**Selenow – Selenoprotein W, Rattus norvegicus**

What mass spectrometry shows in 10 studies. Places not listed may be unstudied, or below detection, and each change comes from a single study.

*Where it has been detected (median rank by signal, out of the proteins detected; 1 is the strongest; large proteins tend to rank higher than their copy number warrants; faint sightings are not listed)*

- brain: rank 2600 of 5500 (2 studies, 1900 to 3400)
- lateral septum: rank 2400 of 3800 (1 study)
- neurointermediate lobe of pituitary: rank 4000 of 7300 (2 studies, 3700 to 4200)
- hippocampus: rank 4000 of 6800 (4 studies, 3000 to 5200)
- INS-1E cells: rank 6800 of 10000 (1 study)

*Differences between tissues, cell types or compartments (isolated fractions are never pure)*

- cytoplasm vs total lysate, in Rattus norvegicus INS-1E cells: 2.1× higher (n=3)